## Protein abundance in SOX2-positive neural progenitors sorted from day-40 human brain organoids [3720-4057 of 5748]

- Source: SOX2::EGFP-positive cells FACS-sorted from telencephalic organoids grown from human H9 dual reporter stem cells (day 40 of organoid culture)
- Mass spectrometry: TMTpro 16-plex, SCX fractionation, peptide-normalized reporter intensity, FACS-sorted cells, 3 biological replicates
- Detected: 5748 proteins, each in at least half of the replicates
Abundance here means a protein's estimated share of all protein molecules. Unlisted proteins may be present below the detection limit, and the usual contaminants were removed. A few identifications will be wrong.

ARX: 46 ppm; TAF10: 46 ppm; STAT3: 46 ppm; PPP1R17: 46 ppm; PLOD3: 46 ppm; TCF12: 46 ppm; RRAS2: 46 ppm; VWA5A: 46 ppm; BSDC1: 46 ppm; BCL11B: 46 ppm; ATF7IP: 46 ppm; DSN1: 46 ppm; RHOT2: 46 ppm; SPR: 45 ppm; HEATR3: 45 ppm; ARFIP2: 45 ppm; THG1L: 45 ppm; INPP5K: 45 ppm; PEX5: 45 ppm; ANAPC7: 45 ppm; ADO: 45 ppm; VIRMA: 45 ppm; GPC1: 45 ppm; STRN: 45 ppm.
PPP3CB: 45 ppm; RINT1: 45 ppm; PATL1: 45 ppm; RAP2B: 45 ppm; SHPK: 45 ppm; TMEM205: 45 ppm; FAM204A: 45 ppm; EIF2B5: 45 ppm; CLCN7: 45 ppm; FKBP15: 45 ppm; NT5C3A: 45 ppm; PUS1: 45 ppm; RNF185: 45 ppm; ATP2B4: 45 ppm; BOD1L1: 45 ppm; AGAP3: 45 ppm; MTRES1: 45 ppm; MTCH1: 45 ppm; ATAD2: 45 ppm; CUEDC1: 44 ppm; CHKB: 44 ppm; TTL: 44 ppm; KDM1B: 44 ppm; UBXN2B: 44 ppm.
POLR3F: 44 ppm; DPY19L3: 44 ppm; WDR41: 44 ppm; REEP1: 44 ppm; METTL14: 44 ppm; RNGTT: 44 ppm; SLC41A3: 44 ppm; HIRA: 44 ppm; ELMO2: 44 ppm; AUP1: 44 ppm; CDK6: 44 ppm; SLC35F6: 44 ppm; EPDR1: 44 ppm; VPS8: 44 ppm; SHMT1: 44 ppm; DCP2: 44 ppm; APOE: 44 ppm; AP1S2: 44 ppm; CDC27: 44 ppm; RP9: 44 ppm; STK38L: 44 ppm; FANCI: 44 ppm; GET1: 44 ppm; MAP2K7: 44 ppm.
MAPKAPK3: 44 ppm; SFRP1: 44 ppm; GAN: 44 ppm; CNOT4: 44 ppm; AFF4: 44 ppm; SLC27A4: 44 ppm; SUV39H2: 44 ppm; GSPT2: 44 ppm; FMNL2: 44 ppm; EIF4G3: 44 ppm; TOM1L2: 44 ppm; MRPS14: 44 ppm; SOAT1: 44 ppm; DDX10: 44 ppm; CHST10: 44 ppm; PI4K2A: 44 ppm; CIR1: 43 ppm; WARS2: 43 ppm; FAM98A: 43 ppm; BUD13: 43 ppm; IRF2BP2: 43 ppm; BRD8: 43 ppm; TAF12: 43 ppm; MICAL1: 43 ppm.
CCDC51: 43 ppm; RBM4: 43 ppm; SIRT3: 43 ppm; CYFIP2: 43 ppm; EFS: 43 ppm; FKBP7: 43 ppm; CFAP36: 43 ppm; ZC3H7A: 43 ppm; FAR1: 43 ppm; BTBD17: 43 ppm; TMEM63B: 43 ppm; DBT: 43 ppm; REPIN1: 43 ppm; GSTT1: 43 ppm; RNF13: 43 ppm; GALC: 43 ppm; GPX8: 43 ppm; PRKCA: 43 ppm; TRIM46: 43 ppm; DHRS7B: 42 ppm; SLC27A1: 42 ppm; SRBD1: 42 ppm; TRAPPC12: 42 ppm; PTPN9: 42 ppm.
WDR3: 42 ppm; TRPT1: 42 ppm; DAPK3: 42 ppm; CIZ1: 42 ppm; PROSER1: 42 ppm; NSD3: 42 ppm; MANBA: 42 ppm; RETREG3: 42 ppm; GOLM2: 42 ppm; MLLT1: 42 ppm; USP22: 42 ppm; SH3GL2: 42 ppm; BCR: 42 ppm; MTHFD1L: 42 ppm; GFER: 42 ppm; ARMC8: 42 ppm; NEUROD2: 42 ppm; NEFL: 42 ppm; SPATS2L: 42 ppm; APP: 42 ppm; MLLT3: 42 ppm; TSPAN14: 42 ppm; TGFBRAP1: 42 ppm; MED15: 42 ppm.
SCRIB: 42 ppm; ISCU: 42 ppm; QTRT2: 42 ppm; INO80E: 42 ppm; ZNF629: 42 ppm; GKAP1: 41 ppm; CAMK1: 41 ppm; GALK2: 41 ppm; ATP9A: 41 ppm; DHRS13: 41 ppm; ITGAV: 41 ppm; SYNRG: 41 ppm; MED16: 41 ppm; GSDME: 41 ppm; SNX24: 41 ppm; PPIP5K2: 41 ppm; DGCR8: 41 ppm; LRATD2: 41 ppm; CHRDL1: 41 ppm; POP7: 41 ppm; MAU2: 41 ppm; R3HCC1: 41 ppm; EP400: 41 ppm; FSAF1: 41 ppm.
MED25: 41 ppm; PHF20L1: 41 ppm; NCDN: 41 ppm; SCML2: 41 ppm; GPR89A: 41 ppm; SOX12: 41 ppm; MAP6: 41 ppm; RNPC3: 41 ppm; WNK2: 41 ppm; KMT2A: 41 ppm; NACA: 41 ppm; HECA: 41 ppm; DOLPP1: 41 ppm; TEAD1: 41 ppm; FAM20B: 41 ppm; TTC19: 41 ppm; DDX55: 41 ppm; PKN2: 40 ppm; METTL13: 40 ppm; OVCA2: 40 ppm; CDK7: 40 ppm; BNIP3: 40 ppm; TLK2: 40 ppm; CAST: 40 ppm.
SPOUT1: 40 ppm; HAUS1: 40 ppm; NFXL1: 40 ppm; FBLN1: 40 ppm; DAXX: 40 ppm; APOOL: 40 ppm; NPC1: 40 ppm; EI24: 40 ppm; GNPDA2: 40 ppm; ATG7: 40 ppm; PHF21B: 40 ppm; ARVCF: 40 ppm; PPIC: 40 ppm; MRPL30: 40 ppm; WASF2: 40 ppm; INF2: 40 ppm; VAMP4: 40 ppm; AP3B2: 40 ppm; ITFG1: 40 ppm; PHF8: 40 ppm; ELP4: 40 ppm; PYGO2: 40 ppm; ARID4B: 40 ppm; SFT2D3: 40 ppm.
PKN1: 40 ppm; NUDT19: 40 ppm; CDK4: 40 ppm; GATB: 40 ppm; PAK4: 40 ppm; ING1: 40 ppm; NGDN: 40 ppm; COPS7A: 40 ppm; WASHC4: 40 ppm; AKAP9: 40 ppm; GBE1: 40 ppm; CC2D1A: 40 ppm; LARP4B: 40 ppm; KATNAL1: 40 ppm; RABGEF1: 39 ppm; MIEF1: 39 ppm; CLK1: 39 ppm; VAV2: 39 ppm; GABRA3: 39 ppm; NMNAT1: 39 ppm; SORBS1: 39 ppm; IFT81: 39 ppm; PHC1: 39 ppm; SLAIN2: 39 ppm.
ARHGEF12: 39 ppm; HID1: 39 ppm; CASTOR2: 39 ppm; ZRSR2: 39 ppm; COPRS: 39 ppm; SEPHS2: 39 ppm; ANKRD54: 39 ppm; LPCAT3: 39 ppm; NEMP1: 39 ppm; MED23: 39 ppm; MTIF3: 39 ppm; EAPP: 39 ppm; CHD2: 39 ppm; CUSTOS: 39 ppm; BLOC1S1: 39 ppm; ZNF146: 39 ppm; PAK1IP1: 39 ppm; AHCYL2: 39 ppm; TMEM120A: 39 ppm; CLASRP: 39 ppm; PPM1E: 39 ppm; ATPAF1: 39 ppm; NOB1: 39 ppm; TLN2: 39 ppm.
KIF2C: 39 ppm; CLIP1: 39 ppm; GOLGA7: 39 ppm; PSMC3IP: 39 ppm; ULK3: 39 ppm; GDE1: 39 ppm; GLE1: 39 ppm; MEX3B: 39 ppm; CBLL1: 38 ppm; RBM45: 38 ppm; SORBS3: 38 ppm; AUTS2: 38 ppm; FAM114A1: 38 ppm; SNX9: 38 ppm; MON2: 38 ppm; COG5: 38 ppm; UCK1: 38 ppm; DHODH: 38 ppm; TRAF6: 38 ppm; GTF2H1: 38 ppm; RAI1: 38 ppm; ZC3H7B: 38 ppm; JMJD6: 38 ppm; SCFD2: 38 ppm.
ATXN3: 38 ppm; GNPAT: 38 ppm; MICALL1: 38 ppm; RALGAPA1: 38 ppm; MSL1: 38 ppm; DCP1A: 38 ppm; GMEB1: 38 ppm; DDX19A: 38 ppm; FBXO3: 38 ppm; WDR76: 38 ppm; TDRKH: 38 ppm; MFSD10: 38 ppm; LYRM9: 38 ppm; UAP1: 38 ppm; HERC4: 38 ppm; PRKAB1: 38 ppm; C1orf174: 38 ppm; KIDINS220: 38 ppm; GEMIN4: 38 ppm; SLC1A4: 38 ppm; C17orf75: 38 ppm; DOHH: 38 ppm; TIMM29: 38 ppm; SLC35E1: 38 ppm.
COQ3: 38 ppm; DDX51: 38 ppm; STMN2: 38 ppm; PNPLA8: 38 ppm; CCNL1: 38 ppm; KIFAP3: 38 ppm; NAA25: 38 ppm; ATRAID: 38 ppm; EXD2: 38 ppm; COL6A1: 38 ppm; MAPK8: 38 ppm; MARK3: 38 ppm; TMEM70: 37 ppm; DNAJC6: 37 ppm; AVEN: 37 ppm; SLC39A6: 37 ppm; ANAPC4: 37 ppm; MAGI1: 37 ppm; MECR: 37 ppm; GOLGA3: 37 ppm; PRPF40B: 37 ppm; IGSF3: 37 ppm; NGLY1: 37 ppm; SOS1: 37 ppm.
FBXO7: 37 ppm; FGF13: 37 ppm.